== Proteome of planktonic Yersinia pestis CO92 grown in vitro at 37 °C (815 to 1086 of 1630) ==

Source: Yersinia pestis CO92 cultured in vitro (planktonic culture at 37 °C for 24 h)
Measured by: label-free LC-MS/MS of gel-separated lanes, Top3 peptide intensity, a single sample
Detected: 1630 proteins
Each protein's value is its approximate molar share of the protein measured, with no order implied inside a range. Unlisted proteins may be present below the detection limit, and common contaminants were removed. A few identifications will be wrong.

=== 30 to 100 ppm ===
symbol	accession	name
acs	Q8D1G8	Acetyl-coenzyme A synthetase
act	A0A5P8YM65	Pyruvate formate-lyase-activating enzyme
aefA	A0A2U2H3T5	Putative potassium efflux system
ampE	A0A2U2GXT9	Putative membrane-bound sensory transducer in beta-lactamase regulation
amtA	A0A5P8YBY4	Inositol monophosphatase family protein
apbE	A0A5P8YIW0	FAD:protein FMN transferase
argD	P59324	Acetylornithine/succinyldiaminopimelate aminotransferase
argP	P58510	HTH-type transcriptional regulator ArgP
arnC	Q8ZDX7	Undecaprenyl-phosphate 4-deoxy-4-formamido-L-arabinose transferase
aroA	Q60112	3-phosphoshikimate 1-carboxyvinyltransferase
aroF	A0A5P8YL69	Phospho-2-dehydro-3-deoxyheptonate aldolase
artP	A0A5P8YLE5	Arginine transport ATP-binding protein
aspA	Q0WJW2	Aspartate ammonia-lyase
aspB	Q0WB94	Glutamate synthase
azoR	Q8ZE60	FMN-dependent NADH:quinone oxidoreductase
b0025	A0A2S9PLB3	Riboflavin biosynthesis protein
b4052	A0A5P8YBJ1	Replicative DNA helicase
bcp	Q0WCK4	Thioredoxin peroxidase
bglB	A0A3N4B2U6	Putative beta-glucosidase
bglY	Q0WEY9	DNA-binding protein
bioH	Q74Y45	Pimeloyl-[acyl-carrier protein] methyl ester esterase
bioR	A0A380PG09	Bifunctional protein BirA
bisB	A0A380SC20	Molybdopterin molybdenumtransferase
btuR	A0A2S9PM76	Corrinoid adenosyltransferase
cca	Q8ZI64	Multifunctional CCA protein
ccmC	Q0WDF5	Heme exporter protein C
ccmF	Q0WDF2	Putative cytochrome c-type biogenesis protein
cdd	Q8ZG08	Cytidine deaminase
chlG	A0A5P8YKE2	Molybdopterin biosynthesis protein
cmk	Q8ZGB3	Cytidylate kinase
cmoB	Q7CIB6	tRNA U34 carboxymethyltransferase
coaA	Q8ZAN6	Pantothenate kinase
codA	A0A2U2H272	Cytosine deaminase
cpeA	A0A380PKI1	Exodeoxyribonuclease I
cpxA	A0A5P8YL17	Histidine kinase
creA	A0A380PJW7	Putative exported protein
cueO	Q8ZBK0	Multicopper oxidase CueO
cutC	Q8ZEV5	PF03932 family protein CutC
cvpA	A0A380PE45	Putative colicin V production protein
cybA	A0A5P8YDH0	Succinate dehydrogenase cytochrome b556 subunit
cycA	A0A380PE52	D-serine/D-alanine/glycine transporter
cysG	Q74Y23	Siroheme synthase
cysP	A0A2U2H244	Thiosulfate-binding protein
cysZ	A0A5P8YI20	Putative membrane protein
dacB	A0A380PHU0	Penicillin-binding protein 4
dam	A0A3N4AYB7	Site-specific DNA-methyltransferase (adenine-specific)
dapB	Q8ZIL6	4-hydroxy-tetrahydrodipicolinate reductase
dapF	P46357	Diaminopimelate epimerase
dbpA	A0A5P8YE79	ATP-dependent RNA helicase
dcd	Q8ZFZ8	dCTP deaminase
dfp	A0A384KQV0	Coenzyme A biosynthesis bifunctional protein CoaBC
dgt	Q8ZBM5	Deoxyguanosinetriphosphate triphosphohydrolase
djlA	Q74Q30	Co-chaperone protein DjlA
dnaE	Q0WHY6	DNA polymerase III subunit alpha
dnaG	A0A5P8YJ91	DNA primase
dsbA	Q9XBV2	Thiol:disulfide interchange protein DsbA
dsbB	Q8ZEM1	Disulfide bond formation protein B
dsbC	A0A5P8YD62	Thiol:disulfide interchange protein
dsbD	Q8ZIY9	Thiol:disulfide interchange protein DsbD
dxr	Q8ZH62	1-deoxy-D-xylulose 5-phosphate reductoisomerase
emrR	A0A5P8YIU7	MarR-family transcriptional regulatory protein
engB	Q8ZJS0	Probable GTP-binding protein EngB
envZ	A0A3N4AWW0	Histidine kinase
exuR	A0A380PLZ0	Exu regulon transcriptional regulator
fabF	A0A3N4B474	3-oxoacyl-[acyl-carrier-protein] synthase 2
fabH	Q8ZFT7	Beta-ketoacyl-[acyl-carrier-protein] synthase III
fabR	Q7CL09	HTH-type transcriptional repressor FabR
fadD	Q8ZES9	Long-chain-fatty-acid--CoA ligase
fadE	Q8ZBY6	Acyl-coenzyme A dehydrogenase
fadI	Q8ZD46	3-ketoacyl-CoA thiolase
feoB	A0A5P8YKM5	Ferrous iron transport protein B
fipA	A0A5P8YB55	Thioredoxin
fkpA	A0A3N4AZS4	Peptidylprolyl isomerase
fnr	Q8ZE82	Fumarate and nitrate reduction regulatory protein
folB	A0A5P8YJX5	7,8-dihydroneopterin aldolase
ftsE	A0A0H2W6Q0	Cell division ATP-binding protein FtsE
ftsP	Q7CGI0	Cell division protein FtsP
fumC	Q8ZEB6	Fumarate hydratase class II
galF	A0A3N4B4D0	UTP--glucose-1-phosphate uridylyltransferase
gcvR	A0A5P8YLG6	Glycine cleavage system transcriptional repressor
ghrB	Q0W9V5	Glyoxylate/hydroxypyruvate reductase B
glk	P58619	Glucokinase
glnF	A0A3N4AWI2	RNA polymerase sigma-54 factor
glnR	A0A3N4BKG0	Histidine kinase
glpA	A0A5P8YB17	Glycerol-3-phosphate dehydrogenase
gltC	A0A2S9PHM0	Sodium/glutamate symport carrier protein
greA	Q8ZBB3	Transcription elongation factor GreA
gshA	Q8ZBU2	Glutamate--cysteine ligase
gshB	P58582	Glutathione synthetase
hemC	P46355	Porphobilinogen deaminase
hemX	A0A3N4B8G9	Putative uroporphyrin-III C-methyltransferase
hflD	Q8ZFQ6	High frequency lysogenization protein HflD homolog
hisG	Q8ZFX4	ATP phosphoribosyltransferase
ibeB	A0A5P8YCG4	Probable outer membrane efflux lipoprotein
icc	A0A2S9PLV7	Icc protein homologue
irp8	A0A380PD93	Putative signal transducer
ispH	P58680	4-hydroxy-3-methylbut-2-enyl diphosphate reductase
kdsD	Q8D1Q8	Arabinose 5-phosphate isomerase KdsD
kdtX	A0A380PHV4	Lipopolysaccharide core biosynthesis glycosyl transferase
lacI	A0A380PJZ3	Lactose operon repressor
ligA	Q7CJF3	DNA ligase
lolC	A0A380PL94	Lipoprotein releasing system, transmembrane protein
lplT	Q7CGZ2	Lysophospholipid transporter LplT
lpxC	Q8ZIE3	UDP-3-O-acyl-N-acetylglucosamine deacetylase
maeA	Q8ZG09	NAD-dependent malic enzyme
maeB	Q0WCN4	NADP-dependent malic enzyme
malK	Q8ZAS8	Maltose/maltodextrin import ATP-binding protein MalK
malZ	A0A3N4BLR1	Putative maltodextrin glucosidase
manA	A0A5P8YFI9	Mannose-6-phosphate isomerase
manB	A0A3N4B2S2	Phosphomannomutase
map	A0A2S9PME5	Methionine aminopeptidase
mda66	A0A2U2H1J1	Putative modulator of drug activity
mdtK	Q8ZDZ8	Multidrug resistance protein MdtK
menA	A0A5P8YLE9	1,4-dihydroxy-2-naphthoate octaprenyltransferase
metH	A0A5P8YL20	Methionine synthase
mgtE	A0A5P8YI72	Magnesium transporter MgtE
miaA	Q8ZIW3	tRNA dimethylallyltransferase
minC	Q8ZES5	Septum site-determining protein MinC
mltB	A0A5P8YIK7	Putative membrane-bound lytic murein transglycosylase B
mltC	Q8ZHE6	Membrane-bound lytic murein transglycosylase C
mnmA	Q8ZFQ5	tRNA-specific 2-thiouridylase MnmA
mrdA	A0A5P8YJF3	Penicillin-binding protein 2
mrdB	A0A5P8YIV2	Cell wall polymerase
mreC	A0A5P8YKS0	Cell shape-determining protein MreC
msbB	A0A2S9PHC7	Lipid A biosynthesis acyltransferase
msrQ	Q8ZAX0	Protein-methionine-sulfoxide reductase heme-binding subunit MsrQ
mukF	Q8ZGA1	Chromosome partition protein MukF
murI	Q8ZAA2	Glutamate racemase
mutT	A0A5P8YJH5	Mutator protein MutT
nadK	Q8ZH09	NAD kinase
nagC	Q0WDQ7	Putative N-acetylglucosamine regulatory protein
nagD	A0A2U2GYM1	Putative N-acetylglucosamine metabolism protein
narP	A0A380PEQ1	Nitrate/nitrite response regulator protein NarP
nfxD	A0A2S9PLS3	DNA topoisomerase (ATP-hydrolyzing)
nlpI	Q7CKI5	Lipoprotein NlpI
nqrC	Q8ZBZ2	Na(+)-translocating NADH-quinone reductase subunit C
nqrF	Q8ZBZ5	Na(+)-translocating NADH-quinone reductase subunit F
nudC	Q8ZAQ5	NAD-capped RNA hydrolase NudC
nudJ	A0A3N4B271	Phosphatase NudJ
nuoI	Q7CJ89	NADH-quinone oxidoreductase subunit I
nusB	Q8ZC42	Transcription antitermination protein NusB
pdxY	Q7CIR8	Pyridoxal kinase PdxY
phoB	A0A5P8YK17	Phosphate regulon transcriptional regulatory protein
plsY	Q8ZI67	Glycerol-3-phosphate acyltransferase
ppa	Q8ZB98	Inorganic pyrophosphatase
proY	Q0WC83	Probable proline-specific permease
psaE	P68588	Protein PsaE
pta	Q7CJ96	Phosphate acetyltransferase
ptsN	A0A3N4BBP4	Nitrogen regulatory IIA protein
ptsP	A0A5P8YD17	Phosphoenolpyruvate--protein phosphotransferase
purT	Q7CHW4	Formate-dependent phosphoribosylglycinamide formyltransferase
queC	Q8ZC72	7-cyano-7-deazaguanine synthase
rbfA	Q8ZBC3	Ribosome-binding factor A
rcsB	A0A2U2H434	Probable two component response regulator component B
recD	A0A3N4B3X6	Exodeoxyribonuclease V alpha chain
rep	A0A5P8YC09	DNA helicase
rfa-2	A0A3N4BAL9	Lipopolysaccharide heptosyltransferase-1
rhlB	Q8ZAD8	ATP-dependent RNA helicase RhlB
ribD	A0A3N4BC87	Riboflavin biosynthesis protein RibD
rlmE	Q8ZBB5	Ribosomal RNA large subunit methyltransferase E
rlmN	Q7CJM9	Dual-specificity RNA methyltransferase RlmN
rpiA1	Q8ZHH8	Ribose-5-phosphate isomerase A 1
rplW	P69963	Large ribosomal subunit protein uL23
rraA	Q8ZJJ7	Regulator of ribonuclease activity A
rrmA	A0A2S9PK71	rRNA (Guanine-N1-)-methyltransferase
ruvA	Q8ZEU6	Holliday junction branch migration complex subunit RuvA
sdaA	A0A5P8YES8	L-serine dehydratase
sdhB	A0A5P8YD92	Succinate dehydrogenase iron-sulfur protein
selD	Q8ZEK1	Selenide, water dikinase
seqA	A0A5P8YJ85	Negative modulator of initiation of replication
slmA	Q8ZJP6	Nucleoid occlusion factor SlmA
slyD	Q7CFU4	FKBP-type peptidyl-prolyl cis-trans isomerase SlyD
speC	A0A5P8YCR4	Ornithine decarboxylase
speD	Q8ZBJ7	S-adenosylmethionine decarboxylase proenzyme
sthA	Q8ZA97	Soluble pyridine nucleotide transhydrogenase
sufS	Q8D0M6	Cysteine desulfurase
surA	Q7CG87	Chaperone SurA
tehB	Q9ZC59	Putative tellurite resistance protein
thiJ	A0A5P8YJX7	4-methyl-5(B-hydroxyethyl)-thiazol monophosphate biosynthesis enzyme
tldD	A0A2U2GZD9	Putative modulator of DNA gyrase
tolR	A0A380PMG2	TolR colicin import membrane protein
treB	Q7CL81	PTS system, trehalose-specific IIBC component
trmA	Q8ZAA0	tRNA/tmRNA (uracil-C(5))-methyltransferase
truB	Q8ZBC4	tRNA pseudouridine synthase B
tsaD	Q74RQ9	tRNA N6-adenosine threonylcarbamoyltransferase
tyrA	A0A5P8YDR2	T-protein
tyrR	A0A380SCR0	Transcriptional regulatory protein TyrR
ubiJ	A0A384L6I6	Ubiquinone biosynthesis accessory factor UbiJ
ung	Q8ZD85	Uracil-DNA glycosylase
ureF	Q9ZFR7	Urease accessory protein UreF
vacJ	A0A380PKZ6	VacJ lipoprotein
xerD	Q8ZHK1	Tyrosine recombinase XerD
xseA	Q8ZCU2	Exodeoxyribonuclease 7 large subunit
yadH	A0A380PGU9	Putative ABC transporter, integral membrane protein
ybtQ	Q9Z375	Inner membrane ABC-transporter YbtQ
yfeE	Q56956	Putative YfeABCD regulator YfeE
yfgM	A0A380PF24	Putative membrane protein
yfiO	A0A0H2W126	Putative lipoprotein
YPCD1.02	Q7ARN6	ATP-binding protein
YPMT1.32	A0A0H2W1H5	Putative lipoprotein
YPMT1.44	O68759	Putative replication protein A
YPMT1.85	Q7ARA9	Putative integrase
YPO0027	A0A2S9PBY6	Glucose-1-phosphatase
YPO0063	Q0WKN1	Putative membrane protein
YPO0180	A0A0H2W231	Uncharacterized protein
YPO0274	A0A380PJP6	Putative integral membrane protein
YPO0286	A0A3N4B003	Putative coproporphyrinogen III oxidase
YPO0290	A0A5P8YBN3	Uncharacterized protein
YPO0291	A0A380PIU9	Uncharacterized protein
YPO0370	A0A384KJW9	N-acetylmuramoyl-L-alanine amidase
YPO0611	A0A5P8YJH1	LacI-family regulatory protein
YPO0623	A0A3N4B521	Putative aminotransferase
YPO0627	A0A3N4B564	Putative translational inhibitor protein
YPO0664	A0A5P8YKP4	GDP-mannose hydrolase
YPO0758	A0A384KPP3	LacI-family regulatory protein
YPO0898	Q7CGT3	tRNA-modifying protein YgfZ
YPO0956	Q0WI86	Putative hydroxamate-type ferrisiderophore receptor
YPO1077	Q8ZH34	UPF0294 protein YPO1077/y3099/YP_2772
YPO1194	A0A2S9PKV8	Putative sulfurtransferase
YPO1277	A0A5P8YDQ0	Putative cobalamin synthesis protein
YPO1284	Q8ZGK7	Elongation factor P-like protein
YPO1314	A0A3N4B515	Putative glutathione S-transferase-family protein
YPO1354	Q0WH61	Putative lipoprotein
YPO1362	A0A5P8YHV8	Uncharacterized protein
YPO1385	A0A2U2H3F9	Uncharacterized protein
YPO1401	A0A5P8YGJ8	Uncharacterized protein
YPO1431	A0A5P8YGH0	Putative Lon protease
YPO1645	A0A3N4B257	Uncharacterized protein
YPO1701	Q0WG84	Mce/MlaD domain-containing protein
YPO1712	A0A2S9PEQ1	Putative transport protein
YPO1784	A0A5P8YE64	Putative copper resistance protein
YPO1940	Q9ZC50	Putative membrane protein
YPO1941	Q9ZC51	Putative membrane protein
YPO1992	A0A380PD39	Uncharacterized protein
YPO1993	A0A3N4B170	Putative dehydrogenase
YPO2072	A0A380PCR7	t(6)A37 threonylcarbamoyladenosine biosynthesis protein TsaB
YPO2173	A0A5P8YFU3	Probable response regulator
YPO2202	A0A2U2H2J4	Putative lipoprotein
YPO2225	A0A2S9PM22	Uncharacterized protein
YPO2283	A0A2U2H1M1	Putative LacI-family transcriptional regulatory protein
YPO2336	A0A3N4B1Y7	Putative exported protein
YPO2379	A0A3N4B1U9	NADH:flavin oxidoreductase / NADH oxidase family protein
YPO2402	A0A380SCE2	Putative ATP-dependent transporter
YPO2406	A0A3N4BEK2	1,4-dihydroxy-2-naphthoyl-CoA hydrolase
YPO2464	A0A2U2H0X4	Type I-F CRISPR-associated protein Csy2
YPO2536	A0A3N4B3L9	Putative D-isomer specific 2-hydroxyacid dehydrogenase family protein
YPO2537	A0A5P8YH68	Putative LacI-family transcriptional regulatory protein
YPO2561	A0A380PM40	Putative ion transport protein
YPO2588	A0A5P8YI92	Putative ABC transport protein
YPO2594	Q0WDT8	Cold-shock protein
YPO2660	A0A2U2H355	Putative solute-binding protein
YPO2781	Q8ZD12	Uncharacterized Nudix hydrolase YPO2781/y1614/YP_2383
YPO2801	A0A380PE22	Putative membrane protein
YPO2806	A0A3N4B0P4	Putative aldo/keto reductase
YPO2914	A0A5P8YHV3	Two-component system response regulator
YPO2916	A0A2S9PGQ2	Histidine kinase
YPO2998	A0A5P8YHZ2	Putative two-component system response regulator
YPO3050	A0A380PEK2	Putative exported protein
YPO3151	A0A3N4BCC0	Uncharacterized protein
YPO3310	A0A0H2W0J5	Putative transcriptional regulatory protein
YPO3451	A0A2U2GXS3	Putative transporter, permease protein
YPO3466	A0A380PGY2	Uncharacterized protein
YPO3479	A0A3N4BAG1	Putative protease
YPO3483	A0A5P8YBW8	Multidrug efflux protein
YPO3545	A0A380PIY4	LysR-family transcriptional regulatory protein
YPO3616	A0A2U2GWV3	Uncharacterized protein
YPO3633	A0A0H2WA24	Autoinducer 2-binding protein LsrB
YPO3846	A0A2U2GYE6	Putative lipoprotein
YPO3916	A0A3N4BB61	Putative peroxiredoxin/glutaredoxin family protein
YPO3956	A0A3N4B6T8	Uncharacterized protein
YPO4111	A0A5P8YMM0	Putative periplasmic solute-binding protein
znuC	Q7CIC2	Zinc import ATP-binding protein ZnuC